## Ire1 (Inositol-requiring enzyme-1) in Drosophila melanogaster

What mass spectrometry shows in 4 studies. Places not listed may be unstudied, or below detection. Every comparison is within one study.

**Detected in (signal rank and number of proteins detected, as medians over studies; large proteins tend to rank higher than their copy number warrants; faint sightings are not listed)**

* S2R+ cells	rank 1800 of 4200 (1 study)
* prepupa	rank 4200 of 6900 (1 study)

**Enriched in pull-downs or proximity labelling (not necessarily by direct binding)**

* Golgi Mgat2-TurboID vs cytosolic V5-TurboID labeling — NeutrAvidin pull-downs of biotinylated proteins from fat body of Drosophila melanogaster larvae 6 h after wing imaginal disc ablation — 2.1× (n=3)
* ER BirA*G3-ER vs cytosolic V5-TurboID labeling — NeutrAvidin pull-downs of biotinylated proteins from fat body of Drosophila melanogaster larvae 6 h after wing imaginal disc ablation — 2.7× (n=3)
* Golgi Mgat2-TurboID vs cytosolic V5-TurboID labeling — NeutrAvidin pull-downs of biotinylated proteins from fat body of Drosophila melanogaster larvae 0 h after wing imaginal disc ablation — 3.8× (n=3)
* ER BirA*G3-ER vs cytosolic V5-TurboID labeling — NeutrAvidin pull-downs of biotinylated proteins from fat body of Drosophila melanogaster larvae 0 h after wing imaginal disc ablation — 3.5× (n=3)
* detour:GFP pull-down vs GFP alone — anti-GFP pull-downs from Drosophila S2 cells vs anti-GFP pull-downs from Drosophila S2 cells expressing GFP — quantified only in detour:GFP (n=3)